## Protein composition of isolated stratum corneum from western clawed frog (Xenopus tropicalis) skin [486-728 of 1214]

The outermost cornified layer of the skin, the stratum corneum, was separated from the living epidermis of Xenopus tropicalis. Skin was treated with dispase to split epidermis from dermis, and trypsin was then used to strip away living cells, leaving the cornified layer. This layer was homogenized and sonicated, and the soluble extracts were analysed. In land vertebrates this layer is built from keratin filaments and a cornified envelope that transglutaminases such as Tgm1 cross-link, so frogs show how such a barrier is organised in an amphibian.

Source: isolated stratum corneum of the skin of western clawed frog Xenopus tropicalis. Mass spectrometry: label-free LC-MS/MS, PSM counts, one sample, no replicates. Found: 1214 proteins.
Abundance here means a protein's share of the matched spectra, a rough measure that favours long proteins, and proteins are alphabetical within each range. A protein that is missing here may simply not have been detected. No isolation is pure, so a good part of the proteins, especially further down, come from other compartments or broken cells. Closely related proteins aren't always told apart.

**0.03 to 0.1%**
H15 domain-containing protein (A0A6I8ST73); Peptidyl-prolyl cis-trans isomerase (A0A803JXB9); 26S proteasome non-ATPase regulatory subunit 12 (A0A803K1I2); Proteasome subunit alpha type-1 (A0A803K6C5); Kinesin light chain (A0A803KC44); LOC100036652 protein (acsl3); ADP-ribosylhydrolase ARH3 (adprs); Adenosylhomocysteinase (ahcy); Aminomethyltransferase (amt); Acidic (Leucine-rich) nuclear phosphoprotein 32 family, member B (anp32a); Annexin (anxa3); Adaptor related protein complex 1 subunit mu 2 (ap1m2); Acyl-peptide hydrolase (apeh); Coatomer subunit delta (arcn1); ADP ribosylation factor-like GTPase 1 (arl1); Actin-related protein 2/3 complex subunit 3 (arpc3); ATPase type 13A1 (atp13a1); ATPase H+/K+-transporting subunit alpha (atp4a); ATP synthase subunit gamma (atp5f1c); ATP synthase subunit b (atp5pb); ATP synthase subunit d, mitochondrial (atp5pd); Bactericidal permeability-increasing protein (bpi.4); Calcium-binding protein 39 (cab39).
Calcium-binding protein 39-like (cab39l); Calnexin (canx); Calpain, small subunit 2 (capns2); Cingulin (cgn); Cold-inducible RNA-binding protein (cirbp); Clathrin light chain (cltb); Cytochrome c oxidase subunit 6A1 (cox6a1); Carnitine O-palmitoyltransferase (cpt1al); Ceramide-1-phosphate transfer protein (cptp); Chromosome segregation 1-like protein (cse1l); Ctnnd1 protein (ctnnd1); Cathepsin B (ctsb); Cortactin (cttn); Vacuolar proton pump subunit B (cxcr3); Cytoplasmic FMR1-interacting protein (cyfip1); Aspartyl-tRNA synthetase (dars1); DNA damage-binding protein 1 (ddb1); Dolichyl-diphosphooligosaccharide--protein glycosyltransferase 48 kDa subunit (ddost); Protein-synthesizing GTPase (eif2s3); Eukaryotic translation initiation factor 3 subunit F (eif3f); Eukaryotic translation initiation factor 3 subunit L (eif3l); RNA helicase (eif4a3.1); Aminopeptidase (erap1).
Erlin-2 (erlin2); S-formylglutathione hydrolase (esd); Extended synaptotagmin-3 (esyt3); Peptidylprolyl isomerase (fkbp2); Formin-binding protein 1-like (fnbp1l); Far upstream element-binding protein 1 (fubp1); GTPase-activating protein and VPS9 domains 1 (gapvd1); Golgi brefeldin A-resistant guanine nucleotide exchange factor 1 (gbf1); Glycine C-acetyltransferase (gcat); Glycine cleavage system P protein (gldc); Golgi reassembly stacking protein 2 (gorasp2); Glutamic-pyruvate transaminase (alanine aminotransferase) (gpt); G protein-coupled receptor kinase 5 (grk5); H2A.X variant histone (h2ax); Histone H2A (h2ax.2); Histone H3 (h3-3a); Hydroxyacyl-CoA dehydrogenase (hadh); Histidine--tRNA ligase (hars2); Hemoglobin subunit alpha (hba-A); Beta-hexosaminidase (hexb); 3-hydroxyisobutyrate dehydrogenase (hibadh); High mobility group box 2 (hmgb2); AUF1 (hnrnpd).
Solute carrier family 25 member 13 (homez); Hematopoietic prostaglandin D synthase (hpgds); Very-long-chain 3-oxoacyl-CoA reductase (hsd17b12); Hydroxysteroid dehydrogenase-like protein 2 (hsdl2); HIV-1 Tat interactive protein 2 (htatip2); Importin 7 (ipo7); SEC24 homolog C, COPII coat complex component (josd1); Kinesin light chain (klc1); Importin subunit alpha (kpna4); LIM domain and actin binding 1 (lima1); LLGL2, scribble cell polarity complex component (llgl2); Butyrophilin subfamily 3 member A2 (LOC100486763); Deoxyribonuclease (LOC100497175); Apoptosis-inducing factor 3 (LOC100498581); Serotriflin (LOC101732829); Histone H1B-like (LOC101732876); Resistin-like beta (LOC116408250); Cytochrome c oxidase polypeptide Vb (LOC733498); LPS-responsive vesicle trafficking, beach and anchor containing (lrba); Microtubule-associated protein 4 (map4); Enoyl-CoA hydratase, short chain, 1, mitochondrial (marveld3); Methylcrotonoyl-CoA carboxylase 2 (mccc2); Mediator of ErbB2-driven cell motility 1 (memo1).
Monoglyceride lipase (mgll); Motile sperm domain containing 2 (mospd2); Heterogeneous nuclear ribonucleoprotein H1 (mrpl18); C-1-tetrahydrofolate synthase, cytoplasmic (mthfd1); Myosin IC (myo1c); N-alpha-acetyltransferase 15, NatA auxiliary subunit (naa15); Asparagine--tRNA ligase (nars1); NADH:ubiquinone oxidoreductase subunit A9 (ndufa9); NADH dehydrogenase [ubiquinone] flavoprotein 1, mitochondrial (ndufv1); Adseverin (nek6); Oxysterol-binding protein (osbp); Poly(rC) binding protein 3 (pcbp3); Programmed cell death 6 (pdcd6); PDZ and LIM domain 5 (pdlim5); ATP-dependent 6-phosphofructokinase (pfkp); NADH-cytochrome b5 reductase (pgap3); Prohibitin (phb); Pirin (pir); Phosphatidylinositol transfer protein, beta (pitpnb); Plectin (plec); Purine nucleoside phosphorylase (pnp); Peptidyl-prolyl cis-trans isomerase (ppif); Serine/threonine-protein phosphatase (ppp1ca).
Serine/threonine-protein phosphatase PP1-beta catalytic subunit (ppp1cb); Serine/threonine-protein phosphatase 2A 55 kDa regulatory subunit B (ppp2r2a); Serine/threonine-protein phosphatase 2A 55 kDa regulatory subunit B (ppp2r2d); Peroxiredoxin 4 (prdx4); Prolyl endopeptidase (prep); Protein kinase, cAMP-dependent, regulatory subunit type II alpha (prkar2a); Pre-mRNA-processing factor 19 (prp19); Prosaposin (variant Gaucher disease and variant metachromatic leukodystrophy) (psap); Proteasome subunit alpha type (psma3); Proteasome subunit beta (psmb2); Polypyrimidine tract-binding protein 1 (ptbp1); Purine-rich element-binding protein B (purb); RAB11A, member RAS oncogene family (rab11a); RAB11B, member RAS oncogene family, gene 1 (rab11b.1); RAB5B, member RAS oncogene family (rab5b); RAB7A, member RAS oncogene family (rab7a); Rac family small GTPase 1 (rac1); Ras-related protein Rap-1b (rap1b); Ras homolog family member A (rhoa); Arginyl aminopeptidase (Aminopeptidase B) (rnpep); Ribosomal protein (rpl10a); 60S ribosomal protein L12 (rpl12); MGC89958 protein (rpl23a).
Ribosomal protein L24 (rpl24); Hypothetical LOC496894 (rpl32); 60S acidic ribosomal protein P2 (rplp2); 40S ribosomal protein S11 (rps11); 40S ribosomal protein S13 (rps13); 40S ribosomal protein S15a (rps15a); Ribosomal protein S5 (rps5); SAR1a gene homolog 1 (S. cerevisiae) (sar1a); Scribbled planar cell polarity protein (scrib); HMG box-containing protein 4 (sec31b); Septin (septin7); SERPINE1 mRNA binding protein 1 (serbp1); Serpin family B member 6 (serpinb6); Mitochondrial adenyl nucleotide antiporter SLC25A24 (slc25a24); Phosphate carrier protein, mitochondrial (slc25a3); Signal transducing adaptor molecule 2 (stam2); Dolichyl-diphosphooligosaccharide--protein glycotransferase (stt3a); Transgelin (tagln2); Tight junction protein 2 (tjp2); Transmembrane emp24-like-trafficking protein 10 (yeast) (tmed10); Toll-interacting protein (tollip); Tripeptidyl-peptidase 2 (tpp2); Tripartite motif containing 16 (trim16).
Ubiquitin conjugating enzyme E2 N (ube2n); Vesicle transport through interaction with t-SNAREs 1B (vti1b); WD repeat-containing protein 26 (wdr26); Provisional ortholog of cytochrome P450 family 4 subfamily B member 1 (XB5810926); Xanthine dehydrogenase (xdh); A2M_recep domain-containing protein (XENTR_v900261621mg); Ribose-5-phosphate isomerase (XENTR_v90027272mg); ZnF_CDGSH domain-containing protein (XENTR_v900276441mg).

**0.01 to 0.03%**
WAP domain-containing protein (A0A803J454); Transporter 2, ATP-binding cassette, sub-family B (MDR/TAP) (A0A803JK39); Cytochrome c1, heme protein, mitochondrial (A0A803K2M3); Heterogeneous nuclear ribonucleoprotein U-like 2 (arl15); Sodium/potassium-transporting ATPase subunit beta (atp1b1); ATPase, Na+/K+-transporting, beta 2 polypeptide (atp1b2); Endoplasmic reticulum transmembrane protein (bcap31); Bleomycin hydrolase (blmh); CAD protein (cad); Capping actin protein of muscle Z-line subunit alpha 1 (capza1); Carbonyl reductase 1, gene 2 (cbr1.2); Chloride intracellular channel protein (clic1); Canopy FGF-signaling regulator 1 (cnpy1); Casein kinase 2, alpha 1 polypeptide (csnk2a1); Cytochrome c, testis-specific (cyct); Diazepam binding inhibitor (Dbi) (dbi); Dynamin GTPase (dnm2); Eukaryotic translation initiation factor 2 subunit 1 (eif2s1); Eukaryotic peptide chain release factor subunit 1 (etf1); Giant axonal neuropathy (Gigaxonin) (gan).
GDP-4-keto-6-deoxy-D-mannose-3,5-epimerase-4-reductase (gfus); Glutathione-disulfide reductase (gsr); Histone H2A.V (h2az2); Hypoxanthine phosphoribosyltransferase 1 (hprt1); Inosine-5'-monophosphate dehydrogenase (impdh1); Inosine-5'-monophosphate dehydrogenase (impdh2); Butyryl-CoA dehydrogenase (ivd); Importin subunit alpha (kpna1); Prohibitin (lamb2); Galectin-related protein (lgalsl); LOC100144965 protein (LOC100144965); Proteasome 20S subunit beta 8 (LOC100485711); Glutathione S-transferase P 1 (LOC100490385); ATP-dependent translocase ABCB1 (LOC100494753); Epoxide hydrolase 1 (LOC105946059); 60S ribosomal protein L18a (LOC549444); Lysophospholipid acyltransferase LPCAT4 (lpcat4); Malignant T-cell-amplified sequence 1 (mcts1); Myotrophin (mtpn); Nucleobindin-1 (nucb1).
Lissencephaly-1 homolog (pafah1b1); Proteasome subunit beta (panx2); Protein-L-isoaspartate O-methyltransferase (pcmt1); Inorganic diphosphatase (ppa2); Peptidylprolyl isomerase D (cyclophilin D) (ppid); Peroxiredoxin 2 (prdx2); Proteasome subunit beta (psmb4); 26S proteasome regulatory subunit RPN11 (psmd14); Proteasome 26S subunit, non-ATPase 3 (psmd3); 26S proteasome non-ATPase regulatory subunit 6 (psmd6); Proteasome (Prosome macropain) activator subunit 1 (Pa28 alpha) (psme1); Histone-binding protein RBBP7 (rbbp7); Sorcin (ret); Novel Rho protein (rhoc); 2-iminobutanoate/2-iminopropanoate deaminase (rida); 60S ribosomal protein L13 (rpl13); 60S ribosomal protein L17 (rpl17); Ribosomal protein L27 (rpl27); Ribosomal protein S10 (rps10); 40S ribosomal protein S6 (rps6).
RNA-splicing ligase RtcB homolog (rtcb); Reticulon-3 (rtn3); Sorting and assembly machinery component 50 homolog (samm50); Sec61 alpha 1 subunit (S. cerevisiae) (sec61a1); Sidoreflexin (sfxn1); SH3-domain GRB2-like 1 (sh3gl1); MGC69303 protein (stoml2); UV excision repair protein RAD23 (tcf3); Thioredoxin-like 1 (tm2d3); Ubiquitin carboxyl-terminal hydrolase 7 (usp7); Uncharacterized XB5967085 (XB5967085); TED_complement domain-containing protein (XENTR_v900261672mg); Ig-like domain-containing protein (XENTR_v90026208mg); Nuclease sensitive element binding protein 1 (ybx1).